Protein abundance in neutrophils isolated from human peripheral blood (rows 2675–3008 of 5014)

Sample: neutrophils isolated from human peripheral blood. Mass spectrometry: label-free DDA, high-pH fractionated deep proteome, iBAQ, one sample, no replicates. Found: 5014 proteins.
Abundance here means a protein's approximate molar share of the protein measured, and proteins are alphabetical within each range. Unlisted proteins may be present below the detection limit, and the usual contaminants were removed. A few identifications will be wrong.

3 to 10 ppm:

| symbol | protein name |
| --- | --- |
| AAK1 | AP2-associated protein kinase 1 |
| ABCE1 | ATP-binding cassette sub-family E member 1 |
| ABHD12 | Lysophosphatidylserine lipase ABHD12 |
| ABHD16A | Phosphatidylserine lipase ABHD16A |
| ACADSB | Short/branched chain specific acyl-CoA dehydrogenase, mitochondrial |
| ACOT11 | Acyl-coenzyme A thioesterase 11 |
| ACOT8 | Acyl-coenzyme A thioesterase 8 |
| AFTPH | Aftiphilin |
| AGPAT2 | 1-acyl-sn-glycerol-3-phosphate acyltransferase beta |
| ALDH1A1 | Aldehyde dehydrogenase 1A1 |
| ALDH6A1 | Methylmalonate-semialdehyde/malonate-semialdehyde dehydrogenase [acylating], mitochondrial |
| ALG11 | GDP-Man:Man(3)GlcNAc(2)-PP-Dol alpha-1,2-mannosyltransferase |
| ALG2 | Alpha-1,3/1,6-mannosyltransferase ALG2 |
| ALG5 | Dolichyl-phosphate beta-glucosyltransferase |
| AMBP | Protein AMBP |
| ANO6 | Anoctamin-6 |
| AOAH | Acyloxyacyl hydrolase |
| APIP | Methylthioribulose-1-phosphate dehydratase |
| APOL2 | Apolipoprotein L2 |
| APP | Amyloid-beta precursor protein |
| AQR | RNA helicase aquarius |
| ARHGAP18 | Rho GTPase-activating protein 18 |
| ARHGAP26 | Rho GTPase-activating protein 26 |
| ARMC8 | Armadillo repeat-containing protein 8 |
| ASPSCR1 | Tether containing UBX domain for GLUT4 |
| ATP13A1 | Endoplasmic reticulum transmembrane helix translocase |
| AUP1 | Lipid droplet-regulating VLDL assembly factor AUP1 |
| B4DLN1 | Mitochondrial dicarboxylate carrier |
| B4GALT1 | Beta-1,4-galactosyltransferase 1 |
| BAG5 | BAG family molecular chaperone regulator 5 |
| BAZ1B | Tyrosine-protein kinase BAZ1B |
| BCAP29 | B-cell receptor-associated protein 29 |
| BCL10 | B-cell lymphoma/leukemia 10 |
| BCL2L11 | Bcl-2-like protein 11 |
| BCR | Breakpoint cluster region protein |
| BDH1 | D-beta-hydroxybutyrate dehydrogenase, mitochondrial |
| BORCS8 | BLOC-1-related complex subunit 8 |
| BRAF | Serine/threonine-protein kinase B-raf |
| BRD3 | Bromodomain-containing protein 3 |
| BRMS1 | Breast cancer metastasis-suppressor 1 |
| BTD | Biotinidase |
| BTF3 | Transcription factor BTF3 |
| C15orf40 | UPF0235 protein C15orf40 |
| C7orf25 | UPF0415 protein C7orf25 |
| CALCOCO2 | Calcium-binding and coiled-coil domain-containing protein 2 |
| CANT1 | Soluble calcium-activated nucleotidase 1 |
| CAPN2 | Calpain-2 catalytic subunit |
| CAPRIN1 | Caprin-1 |
| CCDC12 | Coiled-coil domain-containing protein 12 |
| CCDC174 | Coiled-coil domain-containing protein 174 |
| CDKN2AIP | CDKN2A-interacting protein |
| CERS2 | Ceramide synthase 2 |
| CFB | Complement factor B |
| CHRAC1 | Chromatin accessibility complex protein 1 |
| CIRBP | Cold-inducible RNA-binding protein |
| CKAP5 | Cytoskeleton-associated protein 5 |
| CNOT1 | CCR4-NOT transcription complex subunit 1 |
| COG5 | Conserved oligomeric Golgi complex subunit 5 |
| COPS8 | COP9 signalosome complex subunit 8 |
| COQ5 | 2-methoxy-6-polyprenyl-1,4-benzoquinol methylase, mitochondrial |
| COQ9 | Ubiquinone biosynthesis protein COQ9, mitochondrial |
| CPOX | Oxygen-dependent coproporphyrinogen-III oxidase, mitochondrial |
| CPSF7 | Cleavage and polyadenylation specificity factor subunit 7 |
| CREG1 | Protein CREG1 |
| CRK | Adapter molecule crk |
| CRYBG1 | Beta/gamma crystallin domain-containing protein 1 |
| CSF2RA | Granulocyte-macrophage colony-stimulating factor receptor subunit alpha |
| CSNK1A1 | Casein kinase I isoform alpha |
| CSTF1 | Cleavage stimulation factor subunit 1 |
| CTDP1 | RNA polymerase II subunit A C-terminal domain phosphatase |
| DDX21 | Nucleolar RNA helicase 2 |
| DENND2D | DENN domain-containing protein 2D |
| DERL1 | Derlin-1 |
| DGKZ | Diacylglycerol kinase zeta |
| DGUOK | Deoxyguanosine kinase, mitochondrial |
| DHRS7B | Dehydrogenase/reductase SDR family member 7B |
| DIP2B | Disco-interacting protein 2 homolog B |
| DIS3 | Exosome complex exonuclease RRP44 |
| DPP9 | Dipeptidyl peptidase 9 |
| DRG2 | Developmentally-regulated GTP-binding protein 2 |
| DTD1 | D-aminoacyl-tRNA deacylase 1 |
| DTX3L | E3 ubiquitin-protein ligase DTX3L |
| EFL1 | Elongation factor-like GTPase 1 |
| EGLN1 | Egl nine homolog 1 |
| EIF4E3 | Eukaryotic translation initiation factor 4E type 3 |
| ELF1 | ETS-related transcription factor Elf-1 |
| ERAP2 | Endoplasmic reticulum aminopeptidase 2 |
| ERBIN | Erbin |
| ERGIC2 | Endoplasmic reticulum-Golgi intermediate compartment protein 2 |
| EXOC8 | Exocyst complex component 8 |
| EXOSC3 | Exosome complex component RRP40 |
| F8A1 | 40-kDa huntingtin-associated protein |
| FADS1 | Acyl-CoA (8-3)-desaturase |
| FAF1 | FAS-associated factor 1 |
| FAF2 | FAS-associated factor 2 |
| FAS | Tumor necrosis factor receptor superfamily member 6 |
| FASN | Fatty acid synthase |
| FCGRT | IgG receptor FcRn large subunit p51 |
| FMR1 | Fragile X messenger ribonucleoprotein 1 |
| FPGT | Fucose-1-phosphate guanylyltransferase |
| FRYL | Protein furry homolog-like |
| GALNT1 | Polypeptide N-acetylgalactosaminyltransferase 1 |
| GAPVD1 | GTPase-activating protein and VPS9 domain-containing protein 1 |
| GATD3 | Glutamine amidotransferase-like class 1 domain-containing protein 3, mitochondrial |
| GCDH | Glutaryl-CoA dehydrogenase, mitochondrial |
| GCLC | Glutamate--cysteine ligase catalytic subunit |
| GDAP2 | Ganglioside-induced differentiation-associated protein 2 |
| GFOD1 | Glucose-fructose oxidoreductase domain-containing protein 1 |
| GGA1 | ADP-ribosylation factor-binding protein GGA1 |
| GIT1 | ARF GTPase-activating protein GIT1 |
| GMEB1 | Glucocorticoid modulatory element-binding protein 1 |
| GNAO1 | Guanine nucleotide-binding protein G(o) subunit alpha |
| GOLGA2 | Golgin subfamily A member 2 |
| GSTZ1 | Maleylacetoacetate isomerase |
| GTF2A1 | Transcription initiation factor IIA subunit 1 |
| GZMK | Granzyme K |
| HBS1L | HBS1-like protein |
| HDAC6 | Protein deacetylase HDAC6 |
| HIP1R | Huntingtin-interacting protein 1-related protein |
| HPF1 | Histone PARylation factor 1 |
| HSPA4L | Heat shock 70 kDa protein 4L |
| HUWE1 | E3 ubiquitin-protein ligase HUWE1 |
| ICA1 | Islet cell autoantigen 1 |
| ICAM1 | Intercellular adhesion molecule 1 |
| IFI30 | Gamma-interferon-inducible lysosomal thiol reductase |
| IGKV2-28/IGKV2D-28/IGKV2D-40/… | Immunoglobulin kappa variable 2-28 |
| IL17RA | Interleukin-17 receptor A |
| IL2RG | Cytokine receptor common subunit gamma |
| INHBA | Inhibin beta A chain |
| INPP4A | Inositol polyphosphate-4-phosphatase type I A |
| IRAK4 | Interleukin-1 receptor-associated kinase 4 |
| ITIH1 | Inter-alpha-trypsin inhibitor heavy chain H1 |
| ITIH2 | Inter-alpha-trypsin inhibitor heavy chain H2 |
| ITIH4 | Inter-alpha-trypsin inhibitor heavy chain H4 |
| ITSN2 | Intersectin-2 |
| JCHAIN | Immunoglobulin J chain |
| KCMF1 | E3 ubiquitin-protein ligase KCMF1 |
| KGD4 | Alpha-ketoglutarate dehydrogenase component 4 |
| KIAA0513 | Uncharacterized protein KIAA0513 |
| KRT18 | Keratin, type I cytoskeletal 18 |
| KRT7 | Keratin, type II cytoskeletal 7 |
| LAPTM5 | Lysosomal-associated transmembrane protein 5 |
| LETM1 | Mitochondrial proton/calcium exchanger protein |
| LGALS9 | Galectin-9 |
| LNPEP | Leucyl-cystinyl aminopeptidase |
| LRPPRC | Leucine-rich PPR motif-containing protein, mitochondrial |
| LRRC40 | Leucine-rich repeat-containing protein 40 |
| LSM7 | U6 snRNA-associated Sm-like protein LSm7 |
| LYSMD2 | LysM and putative peptidoglycan-binding domain-containing protein 2 |
| LYST | Lysosomal-trafficking regulator |
| M6PR | Cation-dependent mannose-6-phosphate receptor |
| MAIP1 | m-AAA protease-interacting protein 1, mitochondrial |
| MAP2K4 | Dual specificity mitogen-activated protein kinase kinase 4 |
| MAP4 | Microtubule-associated protein 4 |
| MAPK13 | Mitogen-activated protein kinase 13 |
| MBD1 | Methyl-CpG-binding domain protein 1 |
| MBOAT2 | Membrane-bound glycerophospholipid O-acyltransferase 2 |
| MCEE | Methylmalonyl-CoA epimerase, mitochondrial |
| MECR | Enoyl-[acyl-carrier-protein] reductase, mitochondrial |
| MED4 | Mediator of RNA polymerase II transcription subunit 4 |
| MGAT1 | Alpha-1,3-mannosyl-glycoprotein 2-beta-N-acetylglucosaminyltransferase |
| MGMT | Methylated-DNA--protein-cysteine methyltransferase |
| MIA2 | Melanoma inhibitory activity protein 2 |
| MICU1 | Calcium uptake protein 1, mitochondrial |
| MIER1 | Mesoderm induction early response protein 1 |
| MLST8 | Target of rapamycin complex subunit LST8 |
| MPEG1 | Macrophage-expressed gene 1 protein |
| MSL3 | MSL complex subunit 3 |
| MTMR14 | Phosphatidylinositol-3,5-bisphosphate 3-phosphatase MTMR14 |
| MXD1 | Max dimerization protein 1 |
| MYL6B | Myosin light chain 6B |
| N4BP1 | NEDD4-binding protein 1 |
| NACA | Nascent polypeptide-associated complex subunit alpha, muscle-specific form |
| NADK2 | NAD kinase 2, mitochondrial |
| NCK2 | Cytoplasmic protein NCK2 |
| NCOA5 | Nuclear receptor coactivator 5 |
| NDRG1 | Protein NDRG1 |
| NDUFA6 | NADH dehydrogenase [ubiquinone] 1 alpha subcomplex subunit 6 |
| NEDD9 | Enhancer of filamentation 1 |
| NELFA | Negative elongation factor A |
| NELFCD | Negative elongation factor C/D |
| NENF | Neudesin |
| NFAM1 | NFAT activation molecule 1 |
| NKIRAS2 | NF-kappa-B inhibitor-interacting Ras-like protein 2 |
| NRM | Nurim |
| NSL1 | Kinetochore-associated protein NSL1 homolog |
| NSUN2 | RNA cytosine C(5)-methyltransferase NSUN2 |
| NTAN1 | Protein N-terminal asparagine amidohydrolase |
| NUDT18 | 8-oxo-dGDP phosphatase NUDT18 |
| NUP160 | Nuclear pore complex protein Nup160 |
| NUP88 | Nuclear pore complex protein Nup88 |
| OGT | UDP-N-acetylglucosamine--peptide N-acetylglucosaminyltransferase 110 kDa subunit |
| ORAI1 | Calcium release-activated calcium channel protein 1 |
| ORMDL2 | ORM1-like protein 2 |
| OSBP | Oxysterol-binding protein 1 |
| OSBPL1A | Oxysterol-binding protein-related protein 1 |
| P2RX1 | P2X purinoceptor 1 |
| PAIP1 | Polyadenylate-binding protein-interacting protein 1 |
| PANK4 | 4'-phosphopantetheine phosphatase |
| PARP1 | Poly [ADP-ribose] polymerase 1 |
| PARP10 | Protein mono-ADP-ribosyltransferase PARP10 |
| PCTP | Phosphatidylcholine transfer protein |
| PDXP | Chronophin |
| PEX14 | Peroxisomal membrane protein PEX14 |
| PHYKPL | 5-phosphohydroxy-L-lysine phospho-lyase |
| PIGS | GPI-anchor transamidase component PIGS |
| PIK3CB | Phosphatidylinositol 4,5-bisphosphate 3-kinase catalytic subunit beta isoform |
| PIK3CG | Phosphatidylinositol 4,5-bisphosphate 3-kinase catalytic subunit gamma isoform |
| PIK3R4 | Phosphoinositide 3-kinase regulatory subunit 4 |
| PLCD1 | 1-phosphatidylinositol 4,5-bisphosphate phosphodiesterase delta-1 |
| PM20D2 | Xaa-Arg dipeptidase |
| PMF1 | Polyamine-modulated factor 1 |
| PMPCB | Mitochondrial-processing peptidase subunit beta |
| PMVK | Phosphomevalonate kinase |
| POLDIP3 | Polymerase delta-interacting protein 3 |
| POLR2A | DNA-directed RNA polymerase II subunit RPB1 |
| POLR2C | DNA-directed RNA polymerase II subunit RPB3 |
| PPP1R12C | Protein phosphatase 1 regulatory subunit 12C |
| PPP2R1B | Serine/threonine-protein phosphatase 2A 65 kDa regulatory subunit A beta isoform |
| PPP2R5C | Serine/threonine-protein phosphatase 2A 56 kDa regulatory subunit gamma isoform |
| PPP2R5D | Serine/threonine-protein phosphatase 2A 56 kDa regulatory subunit delta isoform |
| PRKD2 | Serine/threonine-protein kinase D2 |
| PRMT2 | Protein arginine N-methyltransferase 2 |
| PRP4K | Serine/threonine-protein kinase PRP4 homolog |
| PRPF40A | Pre-mRNA-processing factor 40 homolog A |
| PRPF6 | Pre-mRNA-processing factor 6 |
| PSAT1 | Phosphoserine aminotransferase |
| PSD4 | PH and SEC7 domain-containing protein 4 |
| PTGES2 | Prostaglandin E synthase 2 |
| PTGR1 | Prostaglandin reductase 1 |
| RABGEF1 | Rab5 GDP/GTP exchange factor |
| RABL3 | Rab-like protein 3 |
| RANBP2 | E3 SUMO-protein ligase RanBP2 |
| RBM17 | Splicing factor 45 |
| RBM22 | Pre-mRNA-splicing factor RBM22 |
| RBM42 | RNA-binding protein 42 |
| RDH14 | Retinol dehydrogenase 14 |
| REPS2 | RalBP1-associated Eps domain-containing protein 2 |
| RFC4 | Replication factor C subunit 4 |
| RHOT2 | Mitochondrial Rho GTPase 2 |
| RNF213 | E3 ubiquitin-protein ligase RNF213 |
| ROCK2 | Rho-associated protein kinase 2 |
| RPS4Y1 | Small ribosomal subunit protein eS4, Y isoform 1 |
| RPS6KA5 | Ribosomal protein S6 kinase alpha-5 |
| RRBP1 | Ribosome-binding protein 1 |
| RTF2 | Replication termination factor 2 |
| SAMD9 | Sterile alpha motif domain-containing protein 9 |
| SART1 | U4/U6.U5 tri-snRNP-associated protein 1 |
| SCAMP3 | Secretory carrier-associated membrane protein 3 |
| SEC16A | Protein transport protein Sec16A |
| SEC24A | Protein transport protein Sec24A |
| SEC24D | Protein transport protein Sec24D |
| SEH1L | Nucleoporin SEH1 |
| SGPL1 | Sphingosine-1-phosphate lyase 1 |
| SIKE1 | Suppressor of IKBKE 1 |
| SKIC3 | Superkiller complex protein 3 |
| SLC12A6 | Solute carrier family 12 member 6 |
| SLIRP | SRA stem-loop-interacting RNA-binding protein, mitochondrial |
| SLMAP | Sarcolemmal membrane-associated protein |
| SLTM | SAFB-like transcription modulator |
| SNRPC | U1 small nuclear ribonucleoprotein C |
| SNX15 | Sorting nexin-15 |
| SOAT1 | Sterol O-acyltransferase 1 |
| SPAG9 | C-Jun-amino-terminal kinase-interacting protein 4 |
| SPRYD3 | SPRY domain-containing protein 3 |
| SREK1 | Splicing regulatory glutamine/lysine-rich protein 1 |
| SRP19 | Signal recognition particle 19 kDa protein |
| SSH3 | Protein phosphatase Slingshot homolog 3 |
| SSU72 | RNA polymerase II subunit A C-terminal domain phosphatase SSU72 |
| STAT2 | Signal transducer and activator of transcription 2 |
| STRIP1 | Striatin-interacting protein 1 |
| SULF2 | Extracellular sulfatase Sulf-2 |
| SUMF2 | Inactive C-alpha-formylglycine-generating enzyme 2 |
| SUSD3 | Sushi domain-containing protein 3 |
| TARBP1 | tRNA (guanosine(18)-2'-O)-methyltransferase TARBP1 |
| TATDN1 | Deoxyribonuclease TATDN1 |
| TAX1BP1 | Tax1-binding protein 1 |
| TBC1D10B | TBC1 domain family member 10B |
| TBC1D9B | TBC1 domain family member 9B |
| TBCC | Tubulin-specific chaperone C |
| TBCE | Tubulin-specific chaperone E |
| TBL1XR1 | F-box-like/WD repeat-containing protein TBL1XR1 |
| TCERG1 | Transcription elongation regulator 1 |
| TGFBRAP1 | Transforming growth factor-beta receptor-associated protein 1 |
| THOP1 | Thimet oligopeptidase |
| THUMPD1 | THUMP domain-containing protein 1 |
| TIGAR | Fructose-2,6-bisphosphatase TIGAR |
| TIMM50 | Mitochondrial import inner membrane translocase subunit TIM50 |
| TIMP1 | Metalloproteinase inhibitor 1 |
| TLE3 | Transducin-like enhancer protein 3 |
| TLR8 | Toll-like receptor 8 |
| TMED1 | Transmembrane emp24 domain-containing protein 1 |
| TMED8 | Protein TMED8 |
| TMEM97 | Sigma intracellular receptor 2 |
| TNIK | TRAF2 and NCK-interacting protein kinase |
| TOMM70 | Mitochondrial import receptor subunit TOM70 |
| TOR1AIP2 | Torsin-1A-interacting protein 2 |
| TPRG1L | Tumor protein p63-regulated gene 1-like protein |
| TRAPPC13 | Trafficking protein particle complex subunit 13 |
| TRAPPC9 | Trafficking protein particle complex subunit 9 |
| TRIOBP | TRIO and F-actin-binding protein |
| TUBGCP2 | Gamma-tubulin complex component 2 |
| TXN2 | Thioredoxin, mitochondrial |
| TXNDC5 | Thioredoxin domain-containing protein 5 |
| TXNL4A | Thioredoxin-like protein 4A |
| UBAP2L | Ubiquitin-associated protein 2-like |
| UBE2J1 | Ubiquitin-conjugating enzyme E2 J1 |
| UEVLD | Ubiquitin-conjugating enzyme E2 variant 3 |
| UGCG | Ceramide glucosyltransferase |
| UMPS | Uridine 5'-monophosphate synthase |
| UNC119B | Protein unc-119 homolog B |
| UQCC2 | Ubiquinol-cytochrome c reductase complex assembly factor 2 |
| UROD | Uroporphyrinogen decarboxylase |
| USF1 | Upstream stimulatory factor 1 |
| USP3 | Ubiquitin carboxyl-terminal hydrolase 3 |
| VAV3 | Guanine nucleotide exchange factor VAV3 |
| VCPIP1 | Deubiquitinating protein VCPIP1 |
| VIPAS39 | Spermatogenesis-defective protein 39 homolog |
| VMA21 | Vacuolar ATPase assembly integral membrane protein VMA21 |
| VPS37A | Vacuolar protein sorting-associated protein 37A |
| VPS39 | Vam6/Vps39-like protein |
| VPS51 | Vacuolar protein sorting-associated protein 51 homolog |
| WDFY4 | WD repeat- and FYVE domain-containing protein 4 |
| WDR18 | WD repeat-containing protein 18 |
| WDR26 | WD repeat-containing protein 26 |
| WDR77 | Methylosome protein WDR77 |
| WDR91 | WD repeat-containing protein 91 |
| XPO6 | Exportin-6 |
| XRCC4 | DNA repair protein XRCC4 |
| YTHDF3 | YTH domain-containing family protein 3 |
| ZC3H4 | Zinc finger CCCH domain-containing protein 4 |
| ZNF264 | Zinc finger protein 264 |
| ZW10 | Centromere/kinetochore protein zw10 homolog |
| ZZEF1 | Zinc finger ZZ-type and EF-hand domain-containing protein 1 |